Title: Protein content of Listeria monocytogenes strain 6179 cells (1 to 415 of 2079)

Whole cells of Listeria monocytogenes strain 6179 were lysed and digested, and the peptides were analysed by label-free data-independent mass spectrometry. Proteins were identified against a reference database built from the EGD-e genome, so proteins encoded only by this strain cannot be detected and sequence variants may be underrepresented.

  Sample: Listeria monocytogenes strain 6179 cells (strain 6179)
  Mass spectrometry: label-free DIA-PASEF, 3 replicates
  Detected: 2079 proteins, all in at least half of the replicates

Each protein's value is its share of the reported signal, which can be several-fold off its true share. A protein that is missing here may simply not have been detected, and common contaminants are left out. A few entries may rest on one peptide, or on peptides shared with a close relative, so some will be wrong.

1. fbaA FbaA protein: 1.4%
2. gap Glyceraldehyde-3-phosphate dehydrogenase: 1.2%
3. eno Enolase: 1.2%
4. tuf Elongation factor Tu: 1.1%
5. gadB Glutamate decarboxylase beta: 1%
6. ptsH Phosphocarrier protein HPr: 0.97%
7. cysK Cysteine synthase: 0.92%
8. rplD Large ribosomal subunit protein uL4: 0.92%
9. fusA Elongation factor G: 0.91%
10. lmo2637 Lmo2637 protein: 0.9%
11. rpsE Small ribosomal subunit protein uS5: 0.87%
12. rplP Large ribosomal subunit protein uL16: 0.85%
13. ptsI Phosphoenolpyruvate-protein phosphotransferase: 0.83%
14. rplF Large ribosomal subunit protein uL6: 0.82%
15. rplU Large ribosomal subunit protein bL21: 0.75%
16. rpsK Small ribosomal subunit protein uS11: 0.72%
17. rplS Large ribosomal subunit protein bL19: 0.71%
18. rplM Large ribosomal subunit protein uL13: 0.7%
19. rpsJ Small ribosomal subunit protein uS10: 0.67%
20. lmo2196 Lmo2196 protein: 0.64%
21. rpsS Small ribosomal subunit protein uS19: 0.63%
22. rpsC Small ribosomal subunit protein uS3: 0.62%
23. pflB Formate acetyltransferase: 0.6%
24. tilS/hprT Bifunctional protein TilS/HprT: 0.58%
25. lmo0355 Lmo0355 protein: 0.56%
26. lmo1634 Aldehyde-alcohol dehydrogenase: 0.56%
27. pdhA Pyruvate dehydrogenase E1 component subunit alpha: 0.56%
28. guaB Inosine-5'-monophosphate dehydrogenase: 0.54%
29. rpsG Small ribosomal subunit protein uS7: 0.54%
30. pgk Phosphoglycerate kinase: 0.53%
31. pykA Pyruvate kinase: 0.52%
32. pflA Formate acetyltransferase: 0.52%
33. tpiA1 Triosephosphate isomerase 1: 0.51%
34. lmo0783 Lmo0783 protein: 0.51%
35. lmo0558 Lmo0558 protein: 0.5%
36. pgi Glucose-6-phosphate isomerase: 0.5%
37. rplO Large ribosomal subunit protein uL15: 0.48%
38. pfkA ATP-dependent 6-phosphofructokinase: 0.48%
39. lmo1601 Lmo1601 protein: 0.46%
40. groEL Chaperonin GroEL: 0.45%
41. rpsM Small ribosomal subunit protein uS13: 0.45%
42. rplY Large ribosomal subunit protein bL25: 0.44%
43. frr Ribosome-recycling factor: 0.43%
44. lmo0096 PTS system mannose-specific EIIAB component: 0.42%
45. rplK Large ribosomal subunit protein uL11: 0.42%
46. atpA2 ATP synthase subunit alpha 2: 0.42%
47. prs1 Ribose-phosphate pyrophosphokinase 1: 0.41%
48. codY Global transcriptional regulator CodY: 0.41%
49. rpoB DNA-directed RNA polymerase subunit beta: 0.4%
50. gpmI 2,3-bisphosphoglycerate-independent phosphoglycerate mutase: 0.39%
51. tcsA CD4+ T-cell-stimulating antigen: 0.39%
52. tsf Elongation factor Ts: 0.39%
53. lmo1580 Universal stress protein: 0.38%
54. floA Flotillin-like protein FloA: 0.38%
55. lmo1938 Lmo1938 protein: 0.38%
56. dnaK Chaperone protein DnaK: 0.38%
57. rpmA Large ribosomal subunit protein bL27: 0.37%
58. atpD2 ATP synthase subunit beta 2: 0.37%
59. rplB Large ribosomal subunit protein uL2: 0.37%
60. rpsL Small ribosomal subunit protein uS12: 0.36%
61. pdhC Dihydrolipoamide acetyltransferase component of pyruvate dehydrogenase complex: 0.33%
62. rplA Large ribosomal subunit protein uL1: 0.33%
63. prsA2 Foldase protein PrsA 2: 0.32%
64. rplE Large ribosomal subunit protein uL5: 0.32%
65. tig Trigger factor: 0.31%
66. hup Hup protein: 0.31%
67. lacD Tagatose 1,6-diphosphate aldolase: 0.31%
68. glnA Glutamine synthetase: 0.31%
69. tkt Transketolase: 0.31%
70. fruA FruA protein: 0.3%
71. rpsI Small ribosomal subunit protein uS9: 0.3%
72. groES Co-chaperonin GroES: 0.3%
73. ccpA Catabolite control protein A: 0.29%
74. glpK Glycerol kinase: 0.27%
75. ldh1 L-lactate dehydrogenase 1: 0.27%
76. dps DNA protection during starvation protein: 0.27%
77. ftsH ATP-dependent zinc metalloprotease FtsH: 0.27%
78. PdhB PdhB protein: 0.26%
79. rpsH Small ribosomal subunit protein uS8: 0.26%
80. lmo2638 NADH:ubiquinone reductase (non-electrogenic): 0.25%
81. lmo1711 Lmo1711 protein: 0.25%
82. lmo2475 Phosphoglucomutase: 0.25%
83. pycA Pyruvate carboxylase: 0.25%
84. rpmE2 Large ribosomal subunit protein bL31B: 0.25%
85. rplR Large ribosomal subunit protein uL18: 0.25%
86. rplI Large ribosomal subunit protein bL9: 0.24%
87. ackA1 Acetate kinase 1: 0.24%
88. lmo0978 Branched-chain-amino-acid aminotransferase: 0.24%
89. rplJ Large ribosomal subunit protein uL10: 0.24%
90. kat Catalase: 0.24%
91. dapH 2,3,4,5-tetrahydropyridine-2,6-dicarboxylate N-acetyltransferase: 0.24%
92. gatB Aspartyl/glutamyl-tRNA(Asn/Gln) amidotransferase subunit B: 0.24%
93. rplW Large ribosomal subunit protein uL23: 0.24%
94. recA Protein RecA: 0.23%
95. divIVA DivIVA protein: 0.23%
96. mntA Manganese-binding lipoprotein MntA: 0.23%
97. lmo0098 Lmo0098 protein: 0.23%
98. pyrG CTP synthase: 0.23%
99. rpmI Large ribosomal subunit protein bL35: 0.22%
100. uvrA UvrABC system protein A: 0.22%
101. rplN Large ribosomal subunit protein uL14: 0.22%
102. lmo1620 Lmo1620 protein: 0.22%
103. purA Adenylosuccinate synthetase: 0.22%
104. cshA ATP-dependent RNA helicase CshA: 0.22%
105. lmo2201 3-oxoacyl-[acyl-carrier-protein] synthase 2: 0.2%
106. mreB Cell shape-determining protein MreB: 0.2%
107. rpsD Small ribosomal subunit protein uS4: 0.2%
108. pepT Peptidase T: 0.2%
109. lmo1008 Lmo1008 protein: 0.2%
110. rpsQ Small ribosomal subunit protein uS17: 0.2%
111. lmo1431 Lmo1431 protein: 0.2%
112. rpoA DNA-directed RNA polymerase subunit alpha: 0.2%
113. mntB Manganese transport system ATP-binding protein MntB: 0.19%
114. rpmG1 Large ribosomal subunit protein bL33A: 0.19%
115. citC Isocitrate dehydrogenase: 0.19%
116. pdxS Pyridoxal 5'-phosphate synthase subunit PdxS: 0.19%
117. adk Adenylate kinase: 0.18%
118. PdhD Dihydrolipoyl dehydrogenase: 0.18%
119. lmo1529 Lmo1529 protein: 0.18%
120. guaA GMP synthase [glutamine-hydrolyzing]: 0.18%
121. rny Ribonuclease Y: 0.18%
122. valS Valine--tRNA ligase: 0.18%
123. sodA Superoxide dismutase [Mn]: 0.18%
124. rpsB Small ribosomal subunit protein uS2: 0.17%
125. pheS Phenylalanine--tRNA ligase alpha subunit: 0.17%
126. lmo1830 Lmo1830 protein: 0.17%
127. lmo0955 Lmo0955 protein: 0.17%
128. rpsO Small ribosomal subunit protein uS15: 0.17%
129. deoC Deoxyribose-phosphate aldolase: 0.17%
130. lmo1941 Lmo1941 protein: 0.17%
131. asnS Asparagine--tRNA ligase: 0.17%
132. thrC Threonine synthase: 0.17%
133. fhs Formate--tetrahydrofolate ligase: 0.17%
134. nusA Transcription termination/antitermination protein NusA: 0.16%
135. ppaC Probable manganese-dependent inorganic pyrophosphatase: 0.16%
136. spoVG1 Putative septation protein SpoVG 1: 0.16%
137. rpmB Large ribosomal subunit protein bL28: 0.16%
138. lmo0898 Lmo0898 protein: 0.16%
139. lmo1603 Lmo1603 protein: 0.16%
140. rplT Large ribosomal subunit protein bL20: 0.16%
141. lmo0554 Lmo0554 protein: 0.16%
142. rplV Large ribosomal subunit protein uL22: 0.16%
143. lmo0641 Probable cadmium-transporting ATPase: 0.15%
144. lmo0135 Lmo0135 protein: 0.15%
145. der GTPase Der: 0.15%
146. lmo1579 Alanine dehydrogenase: 0.15%
147. glmM Phosphoglucosamine mutase: 0.15%
148. dnaN Beta sliding clamp: 0.15%
149. lmo0218 Polyribonucleotide nucleotidyltransferase domain present: 0.15%
150. cysS Cysteine--tRNA ligase: 0.15%
151. ftsZ Cell division protein FtsZ: 0.15%
152. secA1 Protein translocase subunit SecA 1: 0.15%
153. menB 1,4-dihydroxy-2-naphthoyl-CoA synthase: 0.15%
154. pheT Phenylalanine--tRNA ligase beta subunit: 0.15%
155. spoVG2 Putative septation protein SpoVG 2: 0.15%
156. tyrS Tyrosine--tRNA ligase: 0.14%
157. sigA RNA polymerase sigma factor SigA: 0.14%
158. fabD Malonyl CoA-acyl carrier protein transacylase: 0.14%
159. lmo0241 Lmo0241 protein: 0.14%
160. ansB asparagine synthase (glutamine-hydrolyzing): 0.14%
161. pnp Polyribonucleotide nucleotidyltransferase: 0.14%
162. zwf Glucose-6-phosphate 1-dehydrogenase: 0.14%
163. hemL1 Glutamate-1-semialdehyde 2,1-aminomutase 1: 0.14%
164. lmo1354 Lmo1354 protein: 0.13%
165. lmo1257 Lmo1257 protein: 0.13%
166. cshB DEAD-box ATP-dependent RNA helicase CshB: 0.13%
167. rpsU Small ribosomal subunit protein bS21: 0.13%
168. azoR2 FMN-dependent NADH:quinone oxidoreductase 2: 0.13%
169. clpP ATP-dependent Clp protease proteolytic subunit: 0.13%
170. ileS Isoleucine--tRNA ligase: 0.13%
171. era GTPase Era: 0.13%
172. lmo1376 6-phosphogluconate dehydrogenase, decarboxylating: 0.13%
173. lmo1578 Lmo1578 protein: 0.13%
174. tarI Ribitol-5-phosphate cytidylyltransferase: 0.13%
175. resD ResD protein: 0.13%
176. lmo0782 Lmo0782 protein: 0.13%
177. lmo2695 phosphoenolpyruvate--glycerone phosphotransferase: 0.13%
178. lmo2814 Lmo2814 protein: 0.13%, detected in 2 of 3
179. lmo1710 Flavodoxin: 0.12%
180. rpoY DNA-directed RNA polymerase subunit epsilon: 0.12%
181. lmo2089 Lmo2089 protein: 0.12%
182. rplC Large ribosomal subunit protein uL3: 0.12%
183. lmo0823 Lmo0823 protein: 0.12%
184. clpC Endopeptidase Clp ATP-binding chain C: 0.12%
185. folD Bifunctional protein FolD: 0.12%
186. lmo0961 Lmo0961 protein: 0.12%
187. dapA 4-hydroxy-tetrahydrodipicolinate synthase: 0.12%
188. lmo0488 Lmo0488 protein: 0.12%
189. rpmC Large ribosomal subunit protein uL29: 0.12%
190. lmo2248 Lmo2248 protein: 0.12%
191. lmo2362 Glutamate/gamma-aminobutyrate antiporter: 0.12%
192. lmo2414 Lmo2414 protein: 0.12%
193. lmo1814 Lmo1814 protein: 0.12%
194. glmS Glutamine--fructose-6-phosphate aminotransferase [isomerizing]: 0.12%
195. aspS Aspartate--tRNA ligase: 0.12%
196. lmo2114 Lmo2114 protein: 0.12%
197. hpf Ribosome hibernation promoting factor: 0.12%
198. dapB 4-hydroxy-tetrahydrodipicolinate reductase: 0.11%
199. atpF ATP synthase subunit b: 0.11%
200. lmo1493 Lmo1493 protein: 0.11%
201. rplQ Large ribosomal subunit protein bL17: 0.11%
202. lmo1077 Lmo1077 protein: 0.11%
203. thiD pyridoxal kinase: 0.11%
204. rpsT Small ribosomal subunit protein bS20: 0.11%
205. murD UDP-N-acetylmuramoylalanine--D-glutamate ligase: 0.11%
206. asd Aspartate-semialdehyde dehydrogenase: 0.11%
207. lmo0791 Lmo0791 protein: 0.11%
208. metK S-adenosylmethionine synthase: 0.11%
209. lmo1351 Lmo1351 protein: 0.11%
210. pta Phosphate acetyltransferase: 0.11%
211. alaS Alanine--tRNA ligase: 0.11%
212. gpmA 2,3-bisphosphoglycerate-dependent phosphoglycerate mutase: 0.11%
213. lysS Lysine--tRNA ligase: 0.11%
214. atpG ATP synthase gamma chain: 0.11%
215. lmo0413 Lmo0413 protein: 0.11%
216. glmU Bifunctional protein GlmU: 0.11%
217. lmo2411 Lmo2411 protein: 0.1%
218. mscL Large-conductance mechanosensitive channel: 0.1%
219. topA DNA topoisomerase 1: 0.1%
220. lmo0669 Lmo0669 protein: 0.1%
221. rplL Large ribosomal subunit protein bL12: 0.1%
222. murC UDP-N-acetylmuramate--L-alanine ligase: 0.1%
223. rsbW Serine-protein kinase RsbW: 0.1%
224. sepA Linear primary-alkylsulfatase: 0.1%
225. rpoZ DNA-directed RNA polymerase subunit omega: 0.1%
226. lmo1254 Alpha,alpha-phosphotrehalase: 0.1%
227. lmo0640 Lmo0640 protein: 0.099%
228. hemL2 Glutamate-1-semialdehyde 2,1-aminomutase 2: 0.099%
229. proS Proline--tRNA ligase: 0.099%
230. lmo0132 Lmo0132 protein: 0.099%
231. rnj Ribonuclease J: 0.098%
232. parB Partition protein ParB homolg: 0.098%
233. psuG Pseudouridine-5'-phosphate glycosidase: 0.098%
234. clpX ATP-dependent Clp protease ATP-binding subunit ClpX: 0.097%
235. rpoC DNA-directed RNA polymerase subunit beta': 0.097%
236. rsbV Anti-sigma-B factor antagonist: 0.096%
237. lmo0953 Lmo0953 protein: 0.095%
238. lmo2155 Ribonucleoside-diphosphate reductase: 0.095%
239. gatA Glutamyl-tRNA(Gln) amidotransferase subunit A: 0.095%
240. gyrA DNA gyrase subunit A: 0.094%
241. lmo2199 Lmo2199 protein: 0.094%
242. trxA Thioredoxin: 0.093%
243. lmo2391 Lmo2391 protein: 0.093%
244. bipA Large ribosomal subunit assembly factor BipA: 0.092%
245. hom Homoserine dehydrogenase: 0.092%
246. lmo1297 Lmo1297 protein: 0.091%
247. gltX Glutamate--tRNA ligase: 0.09%
248. gyrB DNA gyrase subunit B: 0.09%
249. metG Methionine--tRNA ligase: 0.09%
250. pdp Pyrimidine-nucleoside phosphorylase: 0.09%
251. lmo2389 Lmo2389 protein: 0.089%
252. secD Multifunctional fusion protein: 0.089%
253. hemB Delta-aminolevulinic acid dehydratase: 0.089%
254. lmo1339 Glucokinase: 0.089%
255. plsX Phosphate acyltransferase: 0.088%
256. ychF Ribosome-binding ATPase YchF: 0.087%
257. hisC Histidinol-phosphate aminotransferase: 0.087%
258. glpD Glycerol-3-phosphate dehydrogenase: 0.087%
259. lmo0857 Lmo0857 protein: 0.086%
260. infC Translation initiation factor IF-3: 0.086%
261. aroC Chorismate synthase: 0.086%
262. rnr Ribonuclease R: 0.085%
263. deoD Purine nucleoside phosphorylase DeoD-type: 0.085%
264. trpS Tryptophan--tRNA ligase: 0.085%
265. lmo0443 Regulatory protein MsrR: 0.085%
266. mbl Cell shape-determining protein MreB: 0.085%
267. lemA Listeria epitope LemA: 0.084%
268. lmo1255 Lmo1255 protein: 0.084%
269. ligA DNA ligase: 0.083%
270. lmo2154 Ribonucleoside-diphosphate reductase subunit beta: 0.083%
271. lmo1666 Peptidoglycan linked protein (LPxTG): 0.083%
272. fabH Beta-ketoacyl-[acyl-carrier-protein] synthase III: 0.082%
273. atpH ATP synthase subunit delta: 0.082%
274. aspB Aminotransferase: 0.082%
275. lmo1935 Lmo1935 protein: 0.081%
276. lmo2703 Nucleoid-associated protein lmo2703: 0.081%
277. egtUBC Probable ergothioneine transporter EgtUBC: 0.081%
278. lmo2792 Lmo2792 protein: 0.08%
279. uvrB UvrABC system protein B: 0.08%
280. lmo0653 Lmo0653 protein: 0.08%
281. aroA 3-phosphoshikimate 1-carboxyvinyltransferase: 0.08%
282. lmo1858 Lmo1858 protein: 0.079%
283. lmo2192 Lmo2192 protein: 0.079%
284. lmo2434 Probable glutamate decarboxylase gamma: 0.079%
285. upp Uracil phosphoribosyltransferase: 0.079%
286. rpmD Large ribosomal subunit protein uL30: 0.079%
287. lmo0521 6-phospho-beta-glucosidase: 0.079%
288. lmo1415 Lmo1415 protein: 0.078%
289. rbfA Ribosome-binding factor A: 0.078%
290. leuS Leucine--tRNA ligase: 0.078%
291. lmo2376 Peptidyl-prolyl cis-trans isomerase: 0.077%
292. purL Phosphoribosylformylglycinamidine synthase subunit PurL: 0.076%
293. lmo0534 UPF0210 protein lmo0534: 0.076%
294. lmo1871 Lmo1871 protein: 0.076%
295. purB Adenylosuccinate lyase: 0.075%
296. lmo0170 Lmo0170 protein: 0.075%
297. lisR Two-component response regulator: 0.075%
298. lmo0785 Lmo0785 protein: 0.074%
299. lmo2586 Lmo2586 protein: 0.074%
300. mntH Divalent metal cation transporter MntH: 0.073%
301. lmo0913 Aldehyde dehydrogenase: 0.073%
302. namA NADPH dehydrogenase: 0.073%
303. lmo0982 Lmo0982 protein: 0.073%
304. lmo0292 Lmo0292 protein: 0.072%
305. tpx Thiol peroxidase: 0.072%
306. minD Septum site-determining protein MinD: 0.072%
307. lmo0344 Lmo0344 protein: 0.072%
308. ftsY Signal recognition particle receptor FtsY: 0.072%
309. lmo0319 Lmo0319 protein: 0.071%
310. dnaJ Chaperone protein DnaJ: 0.071%
311. lmo2188 Oligopeptidase F: 0.071%
312. lmo0536 6-phospho-beta-glucosidase: 0.071%
313. prs2 Putative ribose-phosphate pyrophosphokinase 2: 0.07%
314. lmo0664 Acetyltransferase: 0.07%
315. rplX Large ribosomal subunit protein uL24: 0.069%
316. lmo2487 Lmo2487 protein: 0.069%
317. parC DNA topoisomerase 4 subunit A: 0.069%
318. tarJ Ribulose-5-phosphate reductase: 0.069%
319. infB Translation initiation factor IF-2: 0.069%
320. lmo1626 Lmo1626 protein: 0.069%
321. grpE Protein GrpE: 0.069%
322. fruB Tagatose-6-phosphate kinase: 0.068%
323. rpsF Small ribosomal subunit protein bS6: 0.068%
324. lmo1236 Lmo1236 protein: 0.068%
325. ftsE Cell division ATP-binding protein FtsE: 0.067%
326. mnmA tRNA-specific 2-thiouridylase MnmA: 0.067%
327. lmo0152 Lmo0152 protein: 0.066%
328. lmo1423 Lmo1423 protein: 0.066%
329. lmo2426 Lmo2426 protein: 0.066%
330. mutL DNA mismatch repair protein MutL: 0.066%
331. lmo1966 Lmo1966 protein: 0.065%
332. lmo1468 Lmo1468 protein: 0.065%
333. lmo1637 Lmo1637 protein: 0.065%
334. lmo2754 serine-type D-Ala-D-Ala carboxypeptidase: 0.065%
335. lmo0722 Lmo0722 protein: 0.064%
336. gbuA Quaternary amine transport ATP-binding protein: 0.064%
337. lmo1392 Lmo1392 protein: 0.064%
338. glyS Glycine--tRNA ligase beta subunit: 0.064%
339. lmo1357 Biotin carboxylase: 0.063%
340. lmo1436 Aspartokinase: 0.063%
341. lmo2126 Lmo2126 protein: 0.063%
342. mltG Endolytic murein transglycosylase: 0.062%
343. panB 3-methyl-2-oxobutanoate hydroxymethyltransferase: 0.062%
344. luxS S-ribosylhomocysteine lyase: 0.062%
345. glyA Serine hydroxymethyltransferase: 0.061%
346. lmo1081 Glucose-1-phosphate thymidylyltransferase: 0.061%
347. citZ Citrate synthase: 0.061%
348. lmo2415 Lmo2415 protein: 0.06%
349. lmo1815 Lmo1815 protein: 0.06%
350. lmo0515 Lmo0515 protein: 0.06%
351. lmo0279 Lmo0279 protein: 0.06%
352. rpsP Small ribosomal subunit protein bS16: 0.059%
353. lmo0287 Transcriptional regulatory protein WalR: 0.059%
354. lmo0706 Lmo0706 protein: 0.059%
355. lmo1863 DegV domain-containing protein lmo1863: 0.059%
356. menF isochorismate synthase: 0.058%
357. rpmG2 Large ribosomal subunit protein bL33B: 0.058%
358. lmo0970 Enoyl-[acyl-carrier-protein] reductase: 0.058%
359. lmo0377 Lmo0377 protein: 0.058%
360. citB Aconitate hydratase: 0.058%
361. atpC ATP synthase epsilon chain: 0.058%
362. lmo2829 Lmo2829 protein: 0.058%
363. lmo0356 Lmo0356 protein: 0.058%
364. thiI Probable tRNA sulfurtransferase: 0.058%
365. lmo2275 Portein gp28: 0.058%
366. lmo2193 Lmo2193 protein: 0.058%
367. lmo2168 Aldoketomutase: 0.057%
368. lmo1647 Lmo1647 protein: 0.057%
369. thyA Thymidylate synthase: 0.057%
370. ftsA Cell division protein FtsA: 0.057%
371. argS Arginine--tRNA ligase: 0.057%
372. lmo1722 Lmo1722 protein: 0.057%
373. lmo0560 Glutamate dehydrogenase: 0.057%
374. rsbT RsbT protein: 0.056%
375. lmo1373 Lmo1373 protein: 0.056%
376. lmo2079 Lmo2079 protein: 0.056%
377. pcrA ATP-dependent DNA helicase: 0.056%
378. lmo0557 Lmo0557 protein: 0.056%
379. lmo0354 Lmo0354 protein: 0.056%
380. lmo2657 Deoxyguanosinetriphosphate triphosphohydrolase-like protein: 0.056%
381. map Methionine aminopeptidase: 0.056%
382. lmo1491 Lmo1491 protein: 0.056%
383. lmo2026 Putative peptidoglycan bound protein (LPXTG motif): 0.056%
384. lmo2518 Lmo2518 protein: 0.056%
385. nadE NH(3)-dependent NAD(+) synthetase: 0.055%
386. lmo2469 Lmo2469 protein: 0.055%
387. lmo0956 N-acetylglucosamine-6-phosphate deacetylase: 0.055%
388. ffh Signal recognition particle protein: 0.054%
389. trmFO Methylenetetrahydrofolate--tRNA-(uracil-5-)-methyltransferase TrmFO: 0.054%
390. serS Serine--tRNA ligase: 0.054%
391. gadA Glutamate decarboxylase alpha: 0.054%, detected in 2 of 3
392. fabG 3-oxoacyl-[acyl-carrier-protein] reductase: 0.054%
393. coaBC Coenzyme A biosynthesis bifunctional protein CoaBC: 0.054%
394. lmo0965 Lmo0965 protein: 0.054%
395. hslV ATP-dependent protease subunit HslV: 0.054%
396. gcvH Glycine cleavage system H protein: 0.054%
397. lmo2370 cysteine-S-conjugate beta-lyase: 0.054%
398. lmo1078 UTP--glucose-1-phosphate uridylyltransferase: 0.053%
399. greA Transcription elongation factor GreA: 0.053%
400. lmo1372 2-oxoisovalerate dehydrogenase subunit alpha: 0.052%
401. lmo0673 Lmo0673 protein: 0.052%
402. pbpA Penicillin-binding protein 1A: 0.052%
403. cpfC Coproporphyrin III ferrochelatase: 0.051%
404. lmo1820 Serine/threonine-protein kinase PrkC: 0.051%
405. lmo1602 Lmo1602 protein: 0.051%
406. rpmJ Large ribosomal subunit protein bL36: 0.051%
407. ldh2 L-lactate dehydrogenase 2: 0.051%
408. lmo1017 Lmo1017 protein: 0.051%
409. lmo0134 Lmo0134 protein: 0.051%
410. lmo2574 Lmo2574 protein: 0.051%
411. lmo0278 Lmo0278 protein: 0.051%
412. tal1 Probable transaldolase 1: 0.05%
413. lmo1967 Uncharacterized protein Lmo1967: 0.05%
414. tmk Thymidylate kinase: 0.05%
415. lmo0796 Lmo0796 protein: 0.05%

Glycolytic enzymes and elongation factor Tu are the most abundant proteins, followed by ribosomal proteins and the sugar phosphotransferase components HPr and enzyme I. Glutamate decarboxylase GadB, which helps the bacterium survive acid, is among the top five.